# Gallus gallus RAP2C Small monomeric GTPase

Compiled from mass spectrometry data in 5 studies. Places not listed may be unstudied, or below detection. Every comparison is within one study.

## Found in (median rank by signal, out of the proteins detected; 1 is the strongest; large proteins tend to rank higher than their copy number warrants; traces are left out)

  bursa of Fabricius (Gallus gallus with Reticuloendotheliosis virus)  no. 2600 of 5600 (1 study)
  DT40 cells  no. 2800 of 6100 (1 study)
  midbrain  no. 2800 of 5800 (1 study)
  chondrogenic micromass culture  no. 3200 of 5900 (1 study)

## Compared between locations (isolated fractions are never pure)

  migrasomes (collagen) vs cell body [Gallus gallus embryo cells]: 2.5-fold higher (n=3)
  migrasomes (trypsin) vs cell body [Gallus gallus embryo cells]: 2-fold higher (n=2)